Long-chain triglyceride ketogenic diet versus control diet: acylcarnitines in A375 melanoma xenografts in mice

Mice carrying A375 human melanoma xenografts were fed either a control diet or a ketogenic diet based on long-chain triglycerides. Such a diet is very high in fat and low in carbohydrate and induces ketosis. Tumors were profiled with a targeted acylcarnitine assay. Acylcarnitines reflect how fatty acids and other acyl groups are handled by mitochondria.

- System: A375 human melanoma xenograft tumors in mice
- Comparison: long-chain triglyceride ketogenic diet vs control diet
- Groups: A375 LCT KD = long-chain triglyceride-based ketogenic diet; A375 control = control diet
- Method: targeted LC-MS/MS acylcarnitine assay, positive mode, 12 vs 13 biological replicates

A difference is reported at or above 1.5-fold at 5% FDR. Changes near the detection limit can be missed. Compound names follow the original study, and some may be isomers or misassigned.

Of 28 compounds tested, 2 were higher and none lower in “A375 LCT KD” than in “A375 control”.

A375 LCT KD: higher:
name	fold change	consistent replicates
CAR 4:0;OH	2.6x	12/12
CAR DC5:0;3Me	1.6x	12/12

Two acylcarnitines are significantly higher. The larger rise is in hydroxybutyrylcarnitine (CAR 4:0;OH), which carries the ketone body 3-hydroxybutyrate and is expected to increase during ketosis. The tumor samples include mouse stroma and blood.